## Isoleucine--tRNA ligase, cytoplasmic (Iars1), Mus musculus (entries 1 to 228 of 457)

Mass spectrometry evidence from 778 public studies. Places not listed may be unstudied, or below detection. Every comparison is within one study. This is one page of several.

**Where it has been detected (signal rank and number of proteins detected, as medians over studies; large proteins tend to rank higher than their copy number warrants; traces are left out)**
• NSC-34 cells | rank 40 of 6300 (1 study)
• reticulocytes | rank 29 of 2000 (1 study)
• N9 microglia | rank 78 of 6300 (1 study)
• B16-F10 cells | rank 110 of 7400 (1 study)
• LLC cells | rank 130 of 5500 (1 study)
• lung fibroblasts | rank 140 of 7100 (1 study)
• B16 cells | rank 140 of 5600 (1 study)
• cortical astrocytes | rank 160 of 6500 (1 study)
• MH22a cells | rank 160 of 6300 (1 study)
• lymph node T cells | rank 170 of 7000 (1 study)
• spermatocytes | rank 200 of 7000 (1 study)
• ML-1 cells | rank 220 of 7000 (1 study)
• activated splenocytes | rank 200 of 5000 (1 study)
• Ba/F3 cells | rank 200 of 4900 (3 studies, 180 to 220)
• Th2 cells | rank 240 of 7200 (2 studies, 170 to 310)
• Th17 cells | rank 190 of 4600 (2 studies, 98 to 290)
• LM3 cells | rank 220 of 5800 (1 study)
• gastruloids | rank 210 of 5000 (1 study)
• fibroblasts | rank 240 of 6400 (2 studies, 98 to 380)
• spermatogonia | rank 230 of 5900 (2 studies, 200 to 270)
• E0771 cells | rank 240 of 6000 (1 study)
• muscle satellite cells | rank 160 of 2700 (1 study)
• NCU10K cells | rank 190 of 3600 (1 study)
• embryo head | rank 280 of 7400 (1 study)
• activated CD4+ T cells | rank 230 of 4600 (2 studies, 220 to 230)
• pericytes | rank 240 of 5000 (1 study)
• spinal cord neural stem cells | rank 240 of 5400 (1 study)
• KPK cells | rank 210 of 3700 (1 study)
• somites | rank 310 of 7500 (1 study)
• MutuDC cells | rank 290 of 6400 (1 study)
• anterior presomitic mesoderm | rank 320 of 7500 (1 study)
• blood progenitor cells | rank 340 of 8300 (1 study)
• iKras PDAC cells | rank 300 of 5100 (1 study)
• activated B cells | rank 380 of 7800 (2 studies, 290 to 470)
• cytotoxic T cells | rank 350 of 6600 (5 studies, 330 to 490)
• lens fiber cells | rank 210 of 2300 (1 study)
• CLU177 cells | rank 280 of 4100 (1 study)
• lens | rank 250 of 3100 (2 studies, 110 to 380)
• cortical neurons (Mus musculus with West Nile virus) | rank 320 of 4800 (1 study)
• NIH-3T3 cells | rank 310 of 4600 (8 studies, middle half 290 to 690)
• mini-oocytes | rank 360 of 6000 (1 study)
• embryo | rank 350 of 5400 (2 studies, 330 to 360)
• posterior presomitic mesoderm | rank 400 of 7400 (1 study)
• cancer-associated fibroblasts | rank 350 of 5500 (1 study)
• late 2-cell embryo | rank 340 of 5200 (2 studies)
• neocortex | rank 340 of 5100 (1 study)
• retinal progenitor cells | rank 330 of 4700 (1 study)
• KP-1 cells | rank 300 of 3600 (1 study)
• dorsal root ganglion | rank 440 of 7900 (3 studies, 120 to 440)
• pancreas | rank 420 of 7000 (3 studies, 330 to 530)
• kidney medullary cells | rank 330 of 4200 (1 study)
• preosteoclasts | rank 380 of 5600 (1 study)
• embryonic stem cells | rank 360 of 4900 (26 studies, middle half 240 to 540)
• mIMCD-3 cells | rank 370 of 5100 (2 studies, 220 to 520)
• reprogrammed hepatocytes | rank 320 of 3800 (1 study)
• pluripotent stem cells | rank 450 of 7000 (1 study)
• late 1-cell embryo | rank 390 of 5200 (2 studies, 380 to 410)
• spinal cord macrophages | rank 500 of 8400 (1 study)
• head | rank 420 of 5800 (1 study)
• skin fibroblasts | rank 410 of 5400 (1 study)
• intestinal organoids | rank 390 of 4600 (3 studies, 340 to 710)
• IMG microglial cells | rank 510 of 7700 (2 studies, 480 to 540)
• RAW264.7 cells (Mus musculus with Streptococcus suis) | rank 310 of 2800 (1 study)
• CT26 cells | rank 270 of 2100 (1 study)
• submandibular gland | rank 360 of 3900 (1 study)
• AML cells | rank 440 of 5600 (1 study)
• MII oocytes | rank 430 of 5200 (3 studies, 330 to 480)
• hepatoma cells | rank 550 of 8600 (1 study)
• T-cell blasts | rank 380 of 4100 (1 study)
• RAW264.7 cells | rank 420 of 4900 (5 studies, 180 to 770)
• neuroblastoma tumor | rank 550 of 8200 (2 studies, 450 to 650)
• C2C12 cells | rank 480 of 6100 (2 studies, 400 to 550)
• Neuro-2a cells | rank 440 of 5200 (4 studies, 150 to 800)
• neural progenitor cells | rank 420 of 4600 (2 studies, 330 to 500)
• BMA3.1A7 cells | rank 460 of 5500 (1 study)
• colon (Mus musculus with Citrobacter rodentium) | rank 440 of 4700 (1 study)
• diaphragm | rank 500 of 6100 (1 study)
• spinal cord stem cell cultures | rank 450 of 4900 (1 study)
• immortalized macrophages | rank 380 of 3400 (2 studies, 220 to 540)
• thalamus | rank 620 of 8800 (1 study)
• glomeruli | rank 650 of 9700 (1 study)
• Pfa1 cells | rank 430 of 4100 (1 study)
• germinal vesicle oocytes | rank 420 of 3800 (2 studies, 370 to 460)
• MEF cells | rank 490 of 5100 (1 study)
• lung adenocarcinoma cells | rank 520 of 5500 (1 study)
• AML12 cells | rank 440 of 4100 (3 studies, 280 to 690)
• osteoclasts | rank 420 of 3400 (1 study)
• lineage-negative bone marrow cells | rank 450 of 4000 (1 study)
• embryonic fibroblasts | rank 500 of 4800 (26 studies, middle half 280 to 690)
• primary neurons | rank 690 of 9200 (1 study)
• tail tendon | rank 350 of 2300 (1 study)
• muscle stem cells | rank 550 of 5900 (2 studies, 340 to 760)
• cardiac outflow tract | rank 580 of 6200 (1 study)
• T cells | rank 570 of 6100 (3 studies, 300 to 580)
• BV-2 cells | rank 580 of 6000 (5 studies, 290 to 740)
• cortical neurons | rank 520 of 4900 (9 studies, middle half 330 to 760)
• bone marrow pro/pre-B cells | rank 490 of 4200 (1 study)
• blastocyst | rank 500 of 4300 (4 studies, 370 to 1200)
• lung tumor | rank 540 of 5000 (2 studies, 480 to 590)
• immortalized bone marrow-derived macrophages | rank 510 of 4400 (5 studies, 280 to 2300)
• Hoxb8-FL cells | rank 390 of 2600 (1 study)
• primary myoblasts | rank 560 of 5000 (2 studies, 450 to 680)
• preCFU-E bone marrow progenitors | rank 530 of 4400 (1 study)
• podocytes | rank 590 of 5500 (2 studies, 260 to 930)
• 8-cell embryo | rank 350 of 1900 (4 studies, 260 to 370)
• lacrimal gland | rank 310 of 1500 (1 study)
• CD8+ T cells | rank 670 of 6500 (15 studies, middle half 350 to 1100)
• colon epithelial cells | rank 570 of 4700 (5 studies, 240 to 1400)
• hippocampal neurons | rank 720 of 7300 (2 studies, 710 to 730)
• round spermatids | rank 660 of 6100 (2 studies, 430 to 880)
• morula | rank 420 of 2400 (4 studies, 330 to 1200)
• ileum | rank 670 of 6100 (1 study)
• MPC3 cells | rank 440 of 2500 (1 study)
• dorsal root ganglion macrophages | rank 370 of 1900 (1 study)
• pancreatic epithelial cells | rank 640 of 5400 (1 study)
• hematopoietic progenitor cells | rank 720 of 6600 (1 study)
• tenocytes | rank 700 of 6200 (1 study)
• natural killer cells | rank 600 of 4600 (2 studies, 560 to 650)
• 4-cell embryo | rank 370 of 1700 (4 studies, 310 to 390)
• 2-cell embryo | rank 390 of 1800 (2 studies, 350 to 420)
• testis | rank 670 of 5500 (8 studies, middle half 600 to 880)
• cortical cultures (Mus musculus with Human alphaherpesvirus 1) | rank 580 of 4100 (1 study)
• bEnd.3 cells | rank 660 of 5300 (2 studies, 440 to 880)
• spleen B cells | rank 700 of 5900 (2 studies, 680 to 720)
• alveolar macrophages | rank 580 of 4000 (1 study)
• full-grown oocytes | rank 520 of 3200 (2 studies, 480 to 560)
• intestinal epithelial cells | rank 790 of 7300 (1 study)
• preMegE bone marrow progenitors | rank 600 of 4200 (1 study)
• Paneth cells (Mus musculus with Salmonella enterica) | rank 640 of 4600 (1 study)
• small cell lung cancer cells | rank 720 of 5700 (1 study)
• distal colon | rank 740 of 6000 (1 study)
• lung tumor-derived cells | rank 400 of 1800 (1 study)
• sublingual gland | rank 590 of 3900 (1 study)
• proximal colon | rank 740 of 5900 (1 study)
• forebrain excitatory neurons | rank 660 of 4700 (1 study)
• Paneth cells | rank 660 of 4600 (1 study)
• jejunum | rank 720 of 5400 (3 studies, 510 to 2700)
• 1-cell embryo | rank 440 of 2000 (2 studies, 400 to 480)
• cortical projection neurons | rank 380 of 1400 (1 study)
• primary hepatocytes | rank 700 of 4900 (2 studies, 660 to 740)
• neural stem cells | rank 600 of 3600 (4 studies, 410 to 950)
• Hepa 1-6 cells | rank 890 of 7800 (1 study)
• gastric epithelial cells | rank 680 of 4400 (1 study)
• cardiomyocytes | rank 650 of 3900 (2 studies, 600 to 690)
• corpus callosum | rank 740 of 5100 (2 studies, 330 to 1100)
• cortical cultures | rank 680 of 4200 (1 study)
• liver sinusoidal endothelial cells | rank 840 of 6500 (1 study)
• CGR8 cells | rank 810 of 6000 (1 study)
• mammary tumor cells | rank 560 of 2800 (2 studies, 280 to 840)
• small intestine | rank 820 of 6000 (2 studies, 700 to 950)
• bone marrow | rank 720 of 4400 (4 studies, 490 to 1300)
• forebrain | rank 940 of 7600 (1 study)
• sperm | rank 740 of 4600 (2 studies, 730 to 750)
• naive CD8+ T cells | rank 750 of 4700 (2 studies, 710 to 800)
• J774A.1 cells | rank 860 of 5900 (1 study)
• rectus femoris muscle | rank 580 of 2700 (1 study)
• Y1 cells | rank 670 of 3400 (1 study)
• bone marrow monocytes | rank 730 of 4100 (1 study)
• granulosa cells | rank 650 of 3200 (1 study)
• C2C12 myotubes | rank 700 of 3700 (4 studies, 500 to 880)
• ovary | rank 970 of 6900 (2 studies, 750 to 1200)
• hippocampal slice culture | rank 500 of 1800 (1 study)
• metaphase II oocytes | rank 480 of 1600 (1 study)
• spleen | rank 960 of 6600 (11 studies, middle half 560 to 1200)
• CD4+ T cells | rank 970 of 6600 (8 studies, middle half 650 to 1300)
• embryonic cerebral cortex | rank 940 of 6200 (2 studies, 590 to 1300)
• oocytes | rank 640 of 2800 (6 studies, 300 to 950)
• Hoxb8-derived macrophages | rank 880 of 5100 (2 studies, 740 to 1000)
• mixed forebrain culture | rank 710 of 3300 (1 study)
• MIN6 cells | rank 930 of 5600 (2 studies, 260 to 1600)
• large intestine | rank 1100 of 7300 (1 study)
• alveolar type 2 cells | rank 760 of 3700 (1 study)
• cortico-hippocampal neurons | rank 780 of 3800 (1 study)
• pancreatic cancer organoids | rank 900 of 5100 (1 study)
• pancreatic islets | rank 950 of 5700 (6 studies, 430 to 1200)
• thymus | rank 1100 of 7800 (3 studies, 530 to 1200)
• pancreatic cancer cells | rank 1100 of 7100 (1 study)
• triceps brachii muscle | rank 580 of 2000 (1 study)
• neural retina | rank 1000 of 6200 (2 studies, 910 to 1100)
• C2C12 myoblasts | rank 540 of 1700 (1 study)
• lymph node fibroblastic reticular cells | rank 700 of 2800 (1 study)
• synovial fluid cells | rank 760 of 3100 (1 study)
• TtT/GF cells | rank 600 of 2000 (1 study)
• back skin | rank 820 of 3600 (1 study)
• leukemia stem cells | rank 1100 of 6100 (2 studies, 730 to 1400)
• pre-B cells | rank 750 of 3000 (2 studies, 230 to 1300)
• muscle | rank 810 of 3500 (2 studies, 550 to 1100)
• bone marrow neutrophils | rank 850 of 3700 (4 studies, 620 to 1000)
• calvarial osteoblasts | rank 960 of 4800 (1 study)
• peritoneal mast cells | rank 950 of 4700 (1 study)
• left atrium | rank 1000 of 5300 (2 studies, 940 to 1100)
• blood basophils | rank 850 of 3700 (1 study)
• bone marrow-derived macrophages | rank 830 of 3600 (13 studies, middle half 450 to 1000)
• small intestine epithelium | rank 920 of 4200 (2 studies, 480 to 1400)
• colon epithelium (Mus musculus with Citrobacter rodentium) | rank 1100 of 6300 (1 study)
• intestinal crypt (Paneth cell-enriched) | rank 450 of 1000 (1 study)
• Pfa1 embryonic fibroblasts | rank 640 of 1900 (1 study)
• hepatocytes | rank 920 of 3900 (5 studies, 340 to 2400)
• B cells | rank 1100 of 6000 (3 studies, 430 to 1200)
• right atrium | rank 1100 of 5500 (2 studies, 1000 to 1100)
• EpH4 cells | rank 620 of 1800 (1 study)
• liver | rank 1000 of 4800 (86 studies, middle half 640 to 1300)
• adipose tissue | rank 1200 of 6500 (1 study)
• calvaria | rank 1000 of 4600 (1 study)
• 3T3-L1 adipocytes | rank 820 of 3000 (1 study)
• stomach | rank 1300 of 7700 (3 studies, 900 to 1500)
• liver endothelial cells | rank 960 of 4100 (1 study)
• hepatocellular carcinoma tumor | rank 500 of 1100 (1 study)
• cultured microglia | rank 1300 of 7000 (1 study)
• activated T cells | rank 720 of 2300 (1 study)
• peritoneal exudate cells | rank 1000 of 4700 (1 study)
• macrophages | rank 1100 of 5500 (2 studies, 730 to 1500)
• right ventricle | rank 1100 of 4900 (3 studies)
• heart left ventricle | rank 1000 of 4200 (5 studies, 450 to 1000)
• left ventricle | rank 1100 of 4900 (4 studies, 930 to 1500)
• prefrontal cortex | rank 1200 of 5600 (4 studies, 660 to 1600)
• spleen T cells | rank 900 of 3300 (1 study)
• medial prefrontal cortex | rank 760 of 2400 (1 study)
• naive CD4+ T cells | rank 970 of 3800 (3 studies, 460 to 1400)
• inhibitory forebrain neurons | rank 990 of 3800 (1 study)
• forepaw | rank 950 of 3500 (1 study)
• skin | rank 1200 of 5500 (2 studies)
• kidney glomerulus | rank 1500 of 8800 (1 study)
• retina | rank 1100 of 4500 (11 studies, middle half 530 to 1500)
• γδT17 cells | rank 1300 of 6100 (1 study)
• forearm bone | rank 1300 of 6400 (1 study)
• cecum | rank 1100 of 4200 (1 study)
• induced regulatory T cells | rank 1000 of 3800 (1 study)